bamA, Outer membrane protein assembly factor BamA, Pseudomonas putida

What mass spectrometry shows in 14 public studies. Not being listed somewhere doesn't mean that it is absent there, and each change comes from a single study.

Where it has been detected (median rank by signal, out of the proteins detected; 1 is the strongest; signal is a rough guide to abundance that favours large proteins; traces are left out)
- cultured cells: rank 350 of 2000 (14 studies, middle half 290 to 420)

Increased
- 1 g/L isoprenol vs no isoprenol — Pseudomonas putida KT2440 carrying an empty vector — 1.6-fold (n=4)

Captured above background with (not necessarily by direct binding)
- PQQ2 probe vs native PQQ — Pseudomonas putida KT2440 cells labeled in situ and enriched on streptavidin — 4.3-fold (n=4)
- PQQ4 probe vs native PQQ — Pseudomonas putida KT2440 cells labeled in situ and enriched on streptavidin — 2-fold (n=4)